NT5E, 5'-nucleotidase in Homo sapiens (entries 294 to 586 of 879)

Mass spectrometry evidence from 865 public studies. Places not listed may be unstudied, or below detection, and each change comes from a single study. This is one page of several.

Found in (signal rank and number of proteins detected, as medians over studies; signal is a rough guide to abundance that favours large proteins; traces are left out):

interventricular septum	no. 1600 of 5400 (1 study)
Huh7 cells (Homo sapiens with Severe acute respiratory syndrome coronavirus 2)	no. 1900 of 7600 (1 study)
sputum	no. 660 of 960 (1 study)
placenta	no. 970 of 2100 (2 studies, 940 to 1000)
cardiac microtissue	no. 1200 of 3300 (1 study)
cultured cancer cells	no. 2000 of 8300 (1 study)
visceral adipose tissue	no. 1100 of 2400 (2 studies, 910 to 1200)
frontal cortex	no. 1400 of 4100 (3 studies, 1300 to 2200)
SK-HEP-1 cells	no. 1300 of 3600 (1 study)
KURAMOCHI cells	no. 1600 of 5100 (1 study)
olfactory bulb	no. 1200 of 3000 (2 studies, 640 to 1800)
decidua	no. 970 of 1900 (1 study)
THP-1 macrophages	no. 1500 of 4800 (6 studies, 670 to 3300)
iris	no. 1200 of 2800 (1 study)
right atrial appendage	no. 1400 of 3900 (1 study)
Huh7 cells	no. 1900 of 7400 (9 studies, middle half 1800 to 2400)
lung	no. 1300 of 3400 (7 studies, 900 to 2500)
LX-2 cells	no. 2000 of 7300 (2 studies, 920 to 3000)
Calu-3 cells (Homo sapiens with Severe acute respiratory syndrome coronavirus 2)	no. 2000 of 7400 (4 studies, 1100 to 2800)
glomerulus	no. 1200 of 2700 (2 studies, 810 to 1700)
HepAD38 cells	no. 1600 of 4400 (1 study)
NCH82 cells	no. 1200 of 2600 (1 study)
PANC-1 and stellate cell co-culture	no. 1100 of 2000 (1 study)
KM12 cells	no. 1800 of 5500 (2 studies, 1000 to 2600)
BEAS-2B cells	no. 1700 of 5200 (2 studies, 1600 to 1800)
temporal cortex	no. 1700 of 4800 (2 studies, 1200 to 2100)
medulla oblongata	no. 1300 of 2900 (1 study)
skull	no. 1600 of 4200 (2 studies, 1400 to 1800)
AC16 cells (Homo sapiens with Severe acute respiratory syndrome coronavirus 2)	no. 1600 of 4400 (1 study)
JHOC-5 cells	no. 2000 of 6900 (2 studies, 1700 to 2400)
brain	no. 1700 of 5100 (3 studies, 1100 to 1800)
SCC13 cells	no. 1600 of 4400 (1 study)
NCI-H292 cells	no. 1100 of 2000 (1 study)
pancreatic ductal adenocarcinoma cells	no. 940 of 1400 (1 study)
WPMY-1 cells	no. 1400 of 3100 (1 study)
HCT116 cells	no. 2000 of 6100 (22 studies, middle half 1400 to 2300)
bronchoalveolar lavage fluid	no. 1400 of 3300 (2 studies, 990 to 1900)
LPS141 cells	no. 2100 of 6600 (1 study)
kidney	no. 1900 of 5400 (2 studies, 1800 to 1900)
cultured breast cell line	no. 2100 of 6900 (1 study)
prefrontal cortex	no. 2400 of 8500 (1 study)
iPSC-derived macrophages	no. 2400 of 9100 (1 study)
pancreatic tumor	no. 1800 of 5100 (4 studies, 240 to 2800)
ovarian carcinoma	no. 1700 of 4400 (1 study)
white matter	no. 1600 of 3600 (3 studies, 420 to 2000)
MDA-MB-436 cells	no. 1000 of 1600 (1 study)
right atrium	no. 1900 of 5200 (2 studies)
DLD-1 cells	no. 1700 of 4200 (8 studies, middle half 1100 to 2100)
H292 cells	no. 1100 of 1700 (1 study)
naive B cells	no. 1500 of 3300 (2 studies, 1200 to 1800)
SK-MEL-147 cells	no. 2300 of 8000 (1 study)
HepG2 cells	no. 2200 of 7000 (16 studies, middle half 1700 to 3200)
liver	no. 1800 of 4900 (15 studies, middle half 1500 to 1900)
pancreatic duct-like organoids	no. 1700 of 3900 (1 study)
premotor cortex	no. 1600 of 3700 (1 study)
bladder cancer cell lines	no. 1900 of 4900 (1 study)
liver metastasis	no. 2200 of 7000 (1 study)
left atrial appendage	no. 1300 of 2200 (1 study)
BPH1 cells	no. 1100 of 1600 (1 study)
colon submucosa/wall	no. 1500 of 3000 (1 study)
trigeminal ganglion	no. 1300 of 2300 (1 study)
SK-N-BE(2) cells	no. 2400 of 7600 (1 study)
Huh7 cells (Homo sapiens with MERS coronavirus)	no. 2200 of 6900 (1 study)
A375R cells	no. 2000 of 5600 (1 study)
skeletal muscle fibers	no. 1500 of 3200 (1 study)
vertebra	no. 2100 of 5700 (1 study)
tear fluid	no. 1500 of 3000 (3 studies, 1000 to 2300)
melanoma	no. 2300 of 7300 (3 studies, 2300 to 4200)
pancreas	no. 2200 of 6400 (2 studies, 1600 to 2800)
alveolar type 2 epithelial cells	no. 1400 of 2600 (1 study)
cerebral cortex	no. 2100 of 5500 (5 studies, 960 to 2100)
A549 cells	no. 2300 of 6500 (23 studies, middle half 1900 to 2900)
myocardium	no. 2200 of 6000 (1 study)
pelvis	no. 2100 of 5400 (1 study)
heart left ventricle	no. 2300 of 6800 (2 studies, 1900 to 2800)
head and neck squamous cell carcinoma tumor	no. 2700 of 9200 (1 study)
A549 cells (Homo sapiens with Influenza A virus)	no. 2400 of 7100 (4 studies, 2000 to 3700)
colon	no. 2000 of 4800 (3 studies, 1900 to 2000)
HUVEC-CS cells	no. 2200 of 5900 (1 study)
PC-3 cells	no. 2400 of 6600 (8 studies, middle half 1700 to 2700)
ovarian tumor	no. 2500 of 7300 (3 studies, 1100 to 2500)
paraganglioma	no. 1700 of 3500 (1 study)
substantia nigra	no. 2100 of 5000 (2 studies, 1800 to 2400)
SUM159PT cells	no. 2200 of 5500 (5 studies, 470 to 3300)
SCC61 cells	no. 1700 of 3300 (1 study)
adrenal gland	no. 2400 of 6300 (3 studies, 1700 to 4300)
spleen	no. 1700 of 3200 (1 study)
T47D cells	no. 2300 of 5800 (2 studies, 1700 to 3000)
KM12C cells	no. 2600 of 6800 (1 study)
subcutaneous adipose tissue	no. 2200 of 4800 (2 studies, 2000 to 2300)
cardiac organoids	no. 2500 of 6600 (1 study)
MDA-MB-231-LM2 cells	no. 2300 of 5600 (1 study)
thyroid	no. 1500 of 2200 (1 study)
oral squamous cell carcinoma	no. 2100 of 4600 (1 study)
intestinal organoid monolayers (Homo sapiens with microbial community)	no. 2500 of 6300 (1 study)
urothelial tumor cells	no. 1900 of 3700 (1 study)
ACHN cells	no. 1900 of 3400 (1 study)
esophagus	no. 2000 of 3800 (2 studies, 200 to 3800)
granulosa cells	no. 2400 of 5700 (1 study)
patient-derived glioblastoma cells	no. 2100 of 4100 (1 study)
Huh1 cells	no. 2500 of 5900 (2 studies, 1800 to 3200)
RCC4 cells	no. 2600 of 6300 (1 study)
colon mucosa	no. 2300 of 4900 (1 study)
PNT1A cells	no. 2400 of 5300 (1 study)
hippocampus	no. 2200 of 4200 (3 studies, 2100 to 3000)
A549 cells (Homo sapiens with Human adenovirus C serotype 5)	no. 2500 of 5600 (1 study)
left atrium	no. 2400 of 5300 (1 study)
cerebellum	no. 2100 of 3700 (2 studies, 1500 to 2600)
HPDE cells	no. 1700 of 2500 (1 study)
VL-17A cells	no. 2600 of 6100 (1 study)
SKOV3-IP1 cells	no. 2700 of 6300 (1 study)
motor cortex	no. 1900 of 3000 (1 study)
stem cell-derived islets	no. 2300 of 4700 (1 study)
QH cells	no. 2000 of 3500 (1 study)
LGG275 astrocytoma cells	no. 2500 of 5300 (1 study)
KM12SM cells	no. 2800 of 6700 (1 study)
293T cells	no. 3000 of 7600 (1 study)
sonicate fluid	no. 1800 of 2700 (1 study)
A431/CCKBR cells	no. 2100 of 3500 (1 study)
dorsolateral prefrontal cortex	no. 1900 of 2800 (1 study)
A375 cells	no. 2700 of 6000 (13 studies, middle half 1800 to 3200)
breast tumor	no. 2400 of 4800 (2 studies, 2000 to 2900)
NCI-H1650 cells	no. 2000 of 3300 (1 study)
pelvis bone marrow	no. 2600 of 5500 (1 study)
HGEK-16 gingival keratinocytes (Homo sapiens with Aggregatibacter aphrophilus with Aggregatibacter actinomycetemcomitans)	no. 2100 of 3300 (1 study)
HGEK-16 gingival keratinocytes (Homo sapiens with Aggregatibacter actinomycetemcomitans)	no. 2100 of 3300 (1 study)
293T cells (Homo sapiens with Severe acute respiratory syndrome coronavirus 2)	no. 3100 of 7600 (1 study)
hepatocyte spheroids	no. 2000 of 3100 (1 study)
exocrine pancreas	no. 3000 of 6700 (1 study)
OE33 cells	no. 2500 of 4600 (2 studies, 2400 to 2500)
primary hepatocytes	no. 2700 of 5400 (2 studies, 2300 to 3100)
left ventricle	no. 2700 of 5600 (4 studies, 2300 to 3100)
MO3.13 cells	no. 2100 of 3200 (1 study)
dentate gyrus	no. 2600 of 4900 (1 study)
differentiated neural progenitor cells	no. 2900 of 5900 (1 study)
lung tumor	no. 2800 of 5700 (4 studies, 1300 to 4600)
Hep3B2.1-7 cells	no. 3000 of 6600 (1 study)
SNU-423 cells	no. 3100 of 6600 (1 study)
hepatocytes	no. 2600 of 4800 (4 studies, 2400 to 2700)
colorectal tumor	no. 3000 of 6100 (3 studies, 2000 to 4300)
urinary bladder	no. 2600 of 4600 (1 study)
HGEK-16 gingival keratinocytes	no. 2100 of 3100 (1 study)
HCCLM3 cells	no. 2900 of 5800 (1 study)
kidney cortex	no. 3000 of 6200 (1 study)
tonsil	no. 2700 of 5000 (1 study)
HGEK-16 gingival keratinocytes (Homo sapiens with Aggregatibacter aphrophilus)	no. 2200 of 3300 (1 study)
K029A cells	no. 3100 of 6300 (1 study)
JSQ-3 cells	no. 2200 of 3300 (1 study)
Ishikawa cells	no. 2400 of 3900 (1 study)
HaCaT cells	no. 3600 of 8400 (3 studies, 2600 to 3800)
liver spheroids	no. 3000 of 5900 (1 study)
skin organoid epidermis	no. 3300 of 7100 (1 study)
SH-SY5Y cells	no. 3500 of 8000 (6 studies, 130 to 6100)
entorhinal cortex	no. 2800 of 4800 (1 study)
OCI-AML3 cells	no. 2900 of 5200 (2 studies, 1900 to 3900)
heart	no. 2600 of 4200 (1 study)
MM.1S cells	no. 3300 of 6800 (3 studies, 990 to 4400)
A549 cells (Homo sapiens with Influenza B virus)	no. 2900 of 5300 (1 study)
A549-ACE2 cells	no. 3000 of 5300 (2 studies)
CA1 region of hippocampus	no. 3000 of 5300 (1 study)
MCF-7 cells	no. 3600 of 7600 (8 studies, middle half 1900 to 4900)
pleura	no. 3100 of 5500 (1 study)
skeletal muscle	no. 2700 of 4100 (2 studies, 1900 to 3400)
embryoid bodies	no. 3900 of 9000 (1 study)
HMC3 cells	no. 3800 of 8100 (2 studies, 2600 to 4900)
embryonic stem cells	no. 4000 of 9000 (1 study)
AC16 cells	no. 3400 of 6500 (2 studies, 2500 to 4300)
A549-hACE2 cells (Homo sapiens with Severe acute respiratory syndrome coronavirus 2)	no. 3500 of 6700 (1 study)
A549-hACE2 cells	no. 3500 of 6700 (1 study)
A549-ACE2 cells (Homo sapiens with Severe acute respiratory syndrome coronavirus 2)	no. 3200 of 5500 (2 studies, 3100 to 3300)
SiHa cells (Homo sapiens with Human papillomavirus type 16)	no. 2700 of 3900 (1 study)
SK-N-BE(2)-C cells	no. 3000 of 4700 (1 study)
perirhinal cortex	no. 3000 of 4900 (1 study)
kidney tubulointerstitium	no. 3600 of 6800 (1 study)
medulloblastoma	no. 3800 of 7700 (2 studies, 2800 to 4800)
anterior lens capsule	no. 3300 of 5500 (1 study)
RH36 cells	no. 2900 of 4300 (1 study)
pancreatic stroma	no. 3400 of 5300 (1 study)
AMO-1 cells	no. 3400 of 5300 (1 study)
A549-ACE2 cells (Homo sapiens with Severe acute respiratory syndrome-related coronavirus)	no. 3200 of 4800 (1 study)
Caco-2 cells (Homo sapiens with Severe acute respiratory syndrome coronavirus 2)	no. 4000 of 7400 (1 study)
A549 cells (Homo sapiens with Simian adenovirus Y25 with Severe acute respiratory syndrome coronavirus 2)	no. 3800 of 6400 (1 study)
Caco-2 cells	no. 4000 of 7400 (1 study)
ovarian clear cell carcinoma cells	no. 3700 of 6100 (1 study)
colon organoids	no. 4100 of 7500 (1 study)
colon cancer cells	no. 3700 of 6100 (1 study)
RKO cells	no. 4100 of 7300 (1 study)
jejunal mucosa	no. 3900 of 6400 (1 study)
HaCaT cells (Homo sapiens with Human alphaherpesvirus 1)	no. 3700 of 5800 (1 study)
HEK293 cells	no. 5100 of 11000 (1 study)
pancreatic neuroendocrine neoplasm	no. 4200 of 7000 (1 study)
iPSC-derived cardiomyocytes	no. 4200 of 6500 (1 study)
KM12L4a cells	no. 3900 of 5600 (1 study)
patient-derived tumoroids	no. 4300 of 6600 (1 study)
peripheral blood mononuclear cells	no. 4200 of 6300 (1 study)
medulloblastoma tumor	no. 4900 of 8300 (1 study)
AML cells	no. 4600 of 6600 (1 study)
transplanted colon organoids	no. 4700 of 6700 (1 study)
LP-1 cells	no. 5200 of 8100 (1 study)
retinal pigment epithelium	no. 4900 of 7100 (1 study)

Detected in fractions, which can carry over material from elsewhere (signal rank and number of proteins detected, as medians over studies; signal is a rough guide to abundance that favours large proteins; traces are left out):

placental mesenchymal stromal cells, extracellular vesicles	no. 2 of 880 (1 study)
pancreatic cancer cell lines, cell surface	no. 6 of 3600 (1 study)
myoblasts, membranes	no. 8 of 3000 (1 study)
OVCAR-8 cells, cell surface	no. 6 of 1300 (1 study)
MDA-MB-231 cells, cell surface	no. 3 of 310 (2 studies, 1 to 5)
iPSC-derived cardiac fibroblast matrix, decellularized extracellular matrix	no. 20 of 5700 (1 study)
trophectoderm stem cells, extracellular vesicles	no. 13 of 2300 (1 study)
N/TERT keratinocytes, cell surface	no. 19 of 2800 (1 study)
dermal fibroblasts, extracellular matrix	no. 17 of 1400 (1 study)
H1299 cells, nuclear inclusions	no. 31 of 3300 (1 study)
foreskin fibroblasts, nucleus	no. 38 of 4500 (1 study)
endothelial cells, extracellular vesicles	no. 20 of 1100 (1 study)
amniotic fluid, extracellular vesicles	no. 36 of 3400 (3 studies, 29 to 130)
NCI-H358 tumoroids, extracellular matrix extract	no. 33 of 2500 (1 study)
iPSC-derived astrocytes, extracellular vesicles (Homo sapiens with JC polyomavirus)	no. 42 of 3600 (1 study)
iPSC-derived astrocytes, extracellular vesicles	no. 45 of 3600 (1 study)
trophectoderm stem cells, cell surface	no. 25 of 1000 (1 study)
PANC-1 cells, extracellular vesicles	no. 46 of 2500 (1 study)
YTS-1 cells, extracellular vesicles	no. 19 of 410 (1 study)
MRC-5 cells, membranes	no. 50 of 1800 (2 studies, 23 to 77)
MDA-MB-231 cells, extracellular vesicles	no. 41 of 1200 (9 studies, middle half 29 to 46)
vascular smooth muscle cells, extracellular vesicles	no. 59 of 2300 (2 studies, 55 to 63)
IMR-90 cells, lysosomes	no. 46 of 1300 (1 study)
MRC-5 cells, extracellular vesicles	no. 38 of 860 (2 studies, 30 to 46)
engineered vascular tissue, soluble extract	no. 120 of 8100 (1 study)
kidney organoids, cell surface	no. 25 of 350 (1 study)
lung fibroblasts, extracellular matrix	no. 41 of 850 (1 study)
MIA PaCa-2 cells, cell surface	no. 53 of 1300 (1 study)
vascular smooth muscle cells, extracellular matrix	no. 32 of 480 (1 study)
SK-MEL-147 cells, extracellular vesicles	no. 34 of 500 (1 study)
fibroblasts, mitochondria	no. 77 of 2300 (1 study)
skin fibroblasts, extracellular vesicles	no. 37 of 520 (1 study)
dermal fibroblasts, microfibrils	no. 28 of 270 (1 study)
COLO 205 cells, extracellular vesicles	no. 84 of 2100 (1 study)
ARPE-19 cells, extracellular vesicles	no. 76 of 1700 (1 study)
ARPE-19 cells, early endosomes	no. 94 of 2600 (1 study)
aortic valve, extracellular vesicles	no. 56 of 900 (1 study)
glioma cells, extracellular vesicles	no. 64 of 980 (1 study)
metastatic melanoma tissue, extracellular vesicles	no. 160 of 6000 (1 study)
SHEP21N cells, membranes	no. 120 of 3200 (1 study)
pancreatic cancer cell lines, nucleus	no. 110 of 2800 (1 study)
RS4;11 cells, cell surface	no. 110 of 2600 (1 study)
UM-UC-3 cells, extracellular matrix	no. 58 of 650 (1 study)
PNT2 cells, membranes	no. 130 of 3000 (1 study)
IMR-90 cells, insoluble fraction	no. 220 of 7300 (1 study)
T24 cells, extracellular matrix	no. 77 of 880 (1 study)
ARH-77 cells, cell surface	no. 130 of 2500 (1 study)
fibroblasts, organelles	no. 220 of 6700 (1 study)
A549 cells, early endosomes (Homo sapiens with Influenza A virus)	no. 240 of 7400 (1 study)
PANC-1 cells, cell surface	no. 110 of 1400 (1 study)
fibroblasts, organelles (Homo sapiens with Murine respirovirus)	no. 240 of 6700 (1 study)
A549 cells, late endosomes (Homo sapiens with Influenza A virus)	no. 260 of 7200 (1 study)
cardiac progenitor cells, extracellular vesicles	no. 96 of 960 (2 studies, 83 to 110)
carotid atherosclerotic plaque, extracellular vesicles	no. 98 of 980 (2 studies, 75 to 120)
B cells, cell surface	no. 67 of 380 (1 study)
NCI-H358 cells in decellularized lung scaffold, extracellular matrix extract (Homo sapiens with Rattus norvegicus)	no. 190 of 3000 (1 study)
cerebrospinal fluid, extracellular vesicles	no. 77 of 470 (1 study)
trophectoderm stem cells, nanovesicles	no. 160 of 2100 (1 study)
MDA-MB-231 cells, perchloric acid-soluble fraction	no. 86 of 540 (1 study)
endometrial tumor, extracellular vesicles	no. 110 of 900 (1 study)
pancreatic stellate cells, cell surface	no. 170 of 1800 (1 study)
TOM-1 cells, cell surface	no. 190 of 2300 (1 study)
mesenchymal stem cells, culture medium	no. 120 of 950 (1 study)
P493-6 cells, membranes	no. 210 of 2700 (1 study)
MCF-12F cells, mitochondria	no. 190 of 2100 (1 study)
MM.1S cells, cell surface	no. 220 of 2900 (1 study)
engineered vascular tissue, ECM-enriched extract (guanidine)	no. 370 of 7800 (1 study)
786-O cells, extracellular vesicles	no. 110 of 690 (1 study)
HepG2 cells, mitochondria	no. 170 of 1700 (1 study)
white matter, extracellular vesicles	no. 250 of 3500 (1 study)
MIA PaCa-2 cells, culture medium	no. 190 of 1900 (2 studies, 120 to 250)
glioblastoma cells, mitochondria-associated membranes	no. 400 of 7500 (1 study)
MDA-MB-231 cells, nucleus	no. 320 of 4600 (1 study)
SK-N-AS cells, plasma membrane	no. 330 of 4400 (1 study)
appendix, lysosome-enriched fraction	no. 230 of 2100 (1 study)
breast fibroblasts, extracellular vesicles	no. 180 of 1100 (1 study)
brain, extracellular vesicles	no. 260 of 2400 (2 studies, 150 to 370)
SH-SY5Y cells, cell surface	no. 260 of 2300 (1 study)
HUVEC, extracellular vesicles (Homo sapiens with Zika virus)	no. 140 of 660 (1 study)
B cells, cell surface (Homo sapiens with Human gammaherpesvirus 4)	no. 120 of 410 (1 study)
ASC52telo cells, extracellular vesicles	no. 350 of 3700 (1 study)
B-ALL cell lines, cell surface	no. 160 of 750 (1 study)
virions (Zaire ebolavirus with Homo sapiens)	no. 340 of 3300 (1 study)
retina, RIPA buffer extract	no. 400 of 4600 (1 study)
HCT116 cells, membranes	no. 370 of 3800 (1 study)
ARPE-19 cells, late endosomes	no. 300 of 2400 (1 study)
AMO-1 cells, cell surface	no. 330 of 2800 (2 studies, 250 to 410)
MDA-MB-231 cells, exosomes	no. 140 of 530 (1 study)
virions (Human betaherpesvirus 5 with Homo sapiens)	no. 300 of 2300 (2 studies, 130 to 470)
KOPN-8 cells, cell surface	no. 290 of 2100 (1 study)
HFFF-TERT fibroblasts, cell surface	no. 270 of 1900 (2 studies, 240 to 300)
MDA-MB-231 cells, culture medium	no. 330 of 2700 (3 studies, 290 to 420)
brain microvascular endothelial cells, extracellular vesicles (Homo sapiens with Escherichia coli)	no. 220 of 1200 (1 study)